Title: G5E604, Ig-like domain-containing protein in Bos taurus

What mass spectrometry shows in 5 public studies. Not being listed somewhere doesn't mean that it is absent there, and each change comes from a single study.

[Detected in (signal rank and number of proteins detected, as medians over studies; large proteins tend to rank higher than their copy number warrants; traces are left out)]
• vitreous humor; #18 of 1200 (1 study)
• cumulus cells; #190 of 2100 (1 study)
• testis; #380 of 4400 (1 study)
• milk; #140 of 400 (1 study)
• kefir (microbial community with Bos taurus); #140 of 390 (1 study)
• Brie cheese (microbial community with Bos taurus); #420 of 1400 (1 study)
• anterior pituitary; #930 of 3800 (1 study)